**Mus musculus Rb1, Retinoblastoma-associated protein [P13405]**

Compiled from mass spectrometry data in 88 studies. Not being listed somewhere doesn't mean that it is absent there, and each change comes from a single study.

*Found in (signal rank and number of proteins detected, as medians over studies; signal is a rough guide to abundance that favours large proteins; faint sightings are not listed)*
- Th17 cells; rank 910 of 6000 (1 study)
- spinal cord macrophages; rank 1300 of 8400 (1 study)
- lymph node T cells; rank 1900 of 7000 (1 study)
- Th2 cells; rank 2000 of 7200 (2 studies, 1100 to 2900)
- bone marrow inflammatory monocytes; rank 2500 of 6700 (1 study)
- spermatocytes; rank 2600 of 7000 (1 study)
- colon epithelial cells; rank 2700 of 7300 (2 studies, 1700 to 3700)
- B cells; rank 2700 of 7100 (2 studies, 1100 to 4300)
- blood myeloid cells; rank 2700 of 6000 (1 study)
- T cells; rank 2800 of 6100 (3 studies, 2800 to 3200)
- bone marrow pro/pre-B cells; rank 2400 of 4200 (1 study)
- leukemia stem cells; rank 2900 of 6100 (2 studies, 2300 to 3500)
- activated CD4+ T cells; rank 2600 of 4800 (1 study)
- mast cells; rank 3100 of 6600 (1 study)
- activated splenocytes; rank 2700 of 5000 (1 study)
- colon epithelium (Mus musculus with Citrobacter rodentium); rank 3000 of 6300 (1 study)
- kidney; rank 3600 of 8700 (2 studies, 1400 to 5700)
- lung neutrophils; rank 2500 of 4200 (1 study)
- bone marrow neutrophils; rank 2500 of 4200 (1 study)
- bone marrow; rank 3400 of 7600 (2 studies, 2900 to 3900)
- podocytes; rank 3500 of 7400 (1 study)
- γδT17 cells; rank 3300 of 6100 (1 study)
- cortex; rank 3600 of 6700 (1 study)
- hippocampus; rank 3700 of 6800 (1 study)
- cytotoxic T cells; rank 3700 of 6700 (4 studies, 3300 to 4100)
- spleen B cells; rank 3500 of 5900 (2 studies, 3300 to 3600)
- Ba/F3 cells; rank 3400 of 5700 (1 study)
- CD4+ T cells; rank 3900 of 7100 (4 studies, 3100 to 4200)
- B16-F10 cells; rank 4000 of 7400 (1 study)
- thymus; rank 4100 of 7900 (2 studies, 3800 to 4400)
- bone marrow-derived macrophages; rank 3600 of 6200 (4 studies, 3400 to 4100)
- spleen; rank 4100 of 7900 (6 studies, 2400 to 5500)
- femur; rank 3700 of 6200 (1 study)
- spinal cord stem cell cultures; rank 3300 of 4900 (1 study)
- MutuDC cells; rank 3800 of 6400 (1 study)
- preosteoclasts; rank 3600 of 5600 (1 study)
- activated B cells; rank 4300 of 7800 (2 studies, 4200 to 4400)
- spinal cord neural stem cells; rank 3600 of 5400 (1 study)
- primary neurons; rank 4900 of 9200 (1 study)
- NIH-3T3 cells; rank 4200 of 6800 (1 study)
- cortical neurons; rank 4300 of 7000 (2 studies, 3000 to 5600)
- lung; rank 4400 of 7000 (1 study)
- CD8+ T cells; rank 4300 of 6800 (5 studies, 3700 to 4700)
- intestinal epithelial cells; rank 4500 of 7300 (1 study)
- embryonic fibroblasts; rank 4500 of 6900 (1 study)
- large intestine; rank 4600 of 7300 (1 study)
- spermatogonia; rank 4700 of 7300 (1 study)
- testis; rank 5500 of 8900 (2 studies, 4200 to 6800)
- liver; rank 6100 of 11000 (1 study)
- IMG microglial cells; rank 5500 of 8300 (1 study)
- striatum; rank 5700 of 8800 (1 study)
- hepatoma cells; rank 5800 of 8600 (1 study)
- brain; rank 6500 of 9900 (1 study)
- glomeruli; rank 6500 of 9700 (1 study)

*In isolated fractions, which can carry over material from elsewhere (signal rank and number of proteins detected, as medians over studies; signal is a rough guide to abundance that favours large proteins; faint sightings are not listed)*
- bone marrow, membranes; rank 2300 of 8900 (1 study)

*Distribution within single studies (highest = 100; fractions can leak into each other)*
- microglia 100, BV-2 cells 7, cultured microglia 5
- spleen 100, bone marrow 88, large intestine 65, stomach 56, down to brain 41
- fractions of neural stem cells: nucleus 100, whole 55, cytosol 42

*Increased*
- anti-CD40 (40 h) vs naive — B cells purified from lymph nodes of adult C57BL/6 mice — 1.6-fold (n=3)
- anti-CD40 + IL-4 (40 h) vs naive — B cells purified from lymph nodes of adult C57BL/6 mice — 2.4-fold (n=3)
- anti-IgM (40 h) vs naive — B cells purified from lymph nodes of adult C57BL/6 mice — 3.9-fold (n=3)
- anti-IgM + anti-CD40 (40 h) vs naive — B cells purified from lymph nodes of adult C57BL/6 mice — 2.5-fold (n=3); this study has 2 more such comparisons
- CD3/CD28 stimulation for 48 h vs not stimulated, Foxk1 knockout — CD8+ T cells from wild-type mice — 3-fold (n=4)
- day 3 vs day 0 of reprogramming, wild-type — mouse embryonic fibroblasts and early iPSC colonies during reprogramming with Yamanaka factors — 1.8-fold (n=3)
- day 3 vs day 0 of reprogramming, CYLD-deficient — mouse embryonic fibroblasts and early iPSC colonies during reprogramming with Yamanaka factors — 1.7-fold (n=3)
- 50 nM rapamycin (40 h) vs DMSO in Ctu1 knockout cells — mouse EPP2 pancreatic cancer cells with doxycycline-induced Cas9 — 1.8-fold (n=5)
- 50 nM rapamycin (40 h) vs DMSO in Elp3 knockout cells — mouse EPP2 pancreatic cancer cells with doxycycline-induced Cas9 — 1.8-fold (n=5)
- NHWD870 (4 mg/kg, 3 weeks) vs untreated — testis of six-week-old male C57 mice — 1.4-fold (n=3)

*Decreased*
- MYCi361 vs untreated, both activated — primary B cells from mouse lymph nodes — 1.8-fold (n=3)
- Compound 27 Elovl1 inhibitor (7 days) vs vehicle — membrane fraction of bone marrow cells from INR leukemic mice co-cultured with bone marrow endothelial cells — 1.6-fold (n=3)
- CD3/CD28 activation for 24 h vs non-stimulated, empty vector — primary CD4+ T cells from mice transduced with an empty vector — 1.6-fold (n=4)
- CD3/CD28 activation for 48 h vs non-stimulated, empty vector — primary CD4+ T cells from mice transduced with an empty vector — 1.6-fold (n=4)
- 6-AN/Cys@ZIF-8 (24 h) vs untreated — mouse Hepa1-6 hepatoma cells — 2-fold (n=4)
- NPLC0393 vs no NPLC0393, both with CCl4 — liver of male C57BL/6 mice — 1.3-fold (n=3)
- zygotene vs leptotene spermatocytes — sorted male germ cells from mouse testis — 1.8-fold (n=3)
- early pachytene vs zygotene spermatocytes — sorted male germ cells from mouse testis — 1.9-fold (n=3)
- 4 weeks vs 1 week of age — spleen of C57BL/6J mice — 1.8-fold (n=10)
- 8 weeks vs 4 weeks of age — spleen of C57BL/6J mice — 1.8-fold (n=10)

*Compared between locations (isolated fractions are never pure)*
- nucleus vs whole cell input — mouse neural stem cells — 1.8-fold higher (n=4)
- nucleus vs cytosol — mouse neural stem cells — 2.3-fold higher (n=4)

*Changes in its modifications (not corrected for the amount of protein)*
- S243 phosphorylation (P13405): Ybx1 shRNA knockdown vs non-targeting shRNA — mouse Ba/F3 pro-B cells expressing JAK2 V617F — 1.9-fold lower (n=4)
- S243 phosphorylation (P13405): quizartinib (24 h) vs untreated — mouse Ba/F3 cells expressing FLT3-ITD with the insertion in the juxtamembrane domain — 1.8-fold lower (n=4)
- S31 phosphorylation (P13405): dexamethasone vs untreated, both insulin-stimulated — mouse 3T3-L1 adipocytes differentiated in culture — 1.7-fold lower (n=4)
- S31 phosphorylation (P13405): dexamethasone vs untreated, both unstimulated — mouse 3T3-L1 adipocytes differentiated in culture — 2.1-fold lower (n=4)
- S31 phosphorylation (P13405): MEK inhibitor vs DMSO — mouse Ba/F3 pro-B cells expressing JAK2 V617F — 1.6-fold lower (n=4)
- S601 phosphorylation (P13405): Ybx1 shRNA knockdown vs non-targeting shRNA — mouse Ba/F3 pro-B cells expressing JAK2 V617F — quantified only in Ybx1 knockdown (n=4)
- S605 phosphorylation (P13405): JAK2 V617F vs wild-type JAK2, both untreated — mouse Ba/F3 pro-B cells expressing JAK2 — 1.9-fold higher (n=4)
- S605 phosphorylation (P13405): ruxolitinib and EPO vs EPO alone, wild-type JAK2 — mouse Ba/F3 pro-B cells expressing JAK2 — 2.6-fold higher (n=4)
- S605 phosphorylation (P13405): MEK inhibitor vs DMSO — mouse Ba/F3 pro-B cells expressing JAK2 V617F — quantified only in DMSO (n=4)
- S617 phosphorylation (P13405): EPO vs untreated, wild-type JAK2 — mouse Ba/F3 pro-B cells expressing JAK2 — 3.6-fold higher (n=4)
- S617 phosphorylation (P13405): ruxolitinib and EPO vs EPO alone, wild-type JAK2 — mouse Ba/F3 pro-B cells expressing JAK2 — 5-fold lower (n=4)
- S781 phosphorylation (P13405): Fgfr2 lacking exon 18 overexpression vs GFP — mouse NMuMG mammary epithelial cells stably expressing the indicated construct — quantified only in GFP control (n=4)
- S788 phosphorylation (P13405): day 3 vs day 1 after plating, Erk1 R84H — mouse NIH3T3 cell clones stably expressing human Erk1 — 10-fold lower (n=3)
- S788 phosphorylation (P13405): BVD-523 vs no inhibitor, wild-type Erk1, day 3 — mouse NIH3T3 cell clones stably expressing human Erk1 — 4.9-fold lower (n=3)
- S788 phosphorylation (P13405): BVD-523 vs no inhibitor, Erk1 R84S, day 3 — mouse NIH3T3 cell clones stably expressing human Erk1 — 10-fold lower (n=3)
- S800 phosphorylation (P13405): MEK inhibitor vs DMSO — mouse Ba/F3 pro-B cells expressing JAK2 V617F — 1.6-fold lower (n=4)
- S800 phosphorylation (P13405): quizartinib (24 h) vs untreated — mouse Ba/F3 cells expressing FLT3-ITD with the insertion in the juxtamembrane domain — 3.2-fold lower (n=4)
- S800 and/or S804 phosphorylation (P13405): EPO vs untreated, wild-type JAK2 — mouse Ba/F3 pro-B cells expressing JAK2 — 1.6-fold lower (n=4)
- S804 phosphorylation (P13405): MEK inhibitor vs DMSO — mouse Ba/F3 pro-B cells expressing JAK2 V617F — 1.7-fold lower (n=4)
- S804 phosphorylation (P13405): quizartinib (24 h) vs untreated — mouse Ba/F3 cells expressing FLT3-ITD with the insertion in the juxtamembrane domain — 2.7-fold lower (n=4)
- T350 phosphorylation (P13405): Fgfr2 lacking exon 18 overexpression vs GFP — mouse NMuMG mammary epithelial cells stably expressing the indicated construct — 1.9-fold lower (n=4)
- T364 phosphorylation (P13405): day 3 vs day 1 after plating, wild-type Erk1 — mouse NIH3T3 cell clones stably expressing human Erk1 — 5.4-fold lower (n=3)
- T367 phosphorylation (P13405): quizartinib (24 h) vs untreated — mouse Ba/F3 cells expressing FLT3-ITD with the insertion in the juxtamembrane domain — 2.5-fold lower (n=4)
- T367 phosphorylation (P13405): full-length Fgfr2 overexpression vs GFP — mouse NMuMG mammary epithelial cells stably expressing the indicated construct — 1.5-fold lower (n=4)
- T367 phosphorylation (P13405): Fgfr2 lacking exon 18 overexpression vs GFP — mouse NMuMG mammary epithelial cells stably expressing the indicated construct — 2.6-fold lower (n=4)
- T367 phosphorylation (P13405): Fgfr2 lacking exon 18 vs full-length Fgfr2 — mouse NMuMG mammary epithelial cells stably expressing the indicated construct — 1.7-fold lower (n=4)
- T367 phosphorylation (P13405): Fgfr2 lacking exon 18 fused to Bicc1 vs full-length Fgfr2 fused to Bicc1 — mouse NMuMG mammary epithelial cells stably expressing the indicated construct — 2.1-fold lower (n=3)
- T814 phosphorylation (P13405): quizartinib (24 h) vs untreated — mouse Ba/F3 cells expressing FLT3-ITD with the insertion in the juxtamembrane domain — 2.2-fold lower (n=4)
- T814 phosphorylation (P13405): Fgfr2 lacking exon 18 overexpression vs GFP — mouse NMuMG mammary epithelial cells stably expressing the indicated construct — quantified only in GFP control (n=4)
- T816 phosphorylation (P13405): EPO vs untreated, wild-type JAK2 — mouse Ba/F3 pro-B cells expressing JAK2 — 1.7-fold lower (n=4)
- T816 phosphorylation (P13405): ruxolitinib and EPO vs EPO alone, wild-type JAK2 — mouse Ba/F3 pro-B cells expressing JAK2 — 2.6-fold higher (n=4)
- T819 phosphorylation (P13405): ruxolitinib and EPO vs EPO alone, wild-type JAK2 — mouse Ba/F3 pro-B cells expressing JAK2 — 1.6-fold higher (n=4)
- T819 phosphorylation (P13405): etoposide (0.5 µM, 4 h) vs untreated — mouse embryonic stem cells grown in SILAC medium — 1.6-fold higher (n=2)
- Y599 phosphorylation (P13405): JAK2 V617F vs wild-type JAK2, both untreated — mouse Ba/F3 pro-B cells expressing JAK2 — 2.4-fold higher (n=4)
- Y599 phosphorylation (P13405): MEK inhibitor vs DMSO — mouse Ba/F3 pro-B cells expressing JAK2 V617F — quantified only in DMSO (n=4)
- Y599 phosphorylation (P13405): Fgfr2 lacking exon 18 overexpression vs GFP — mouse NMuMG mammary epithelial cells stably expressing the indicated construct — 2.5-fold lower (n=4)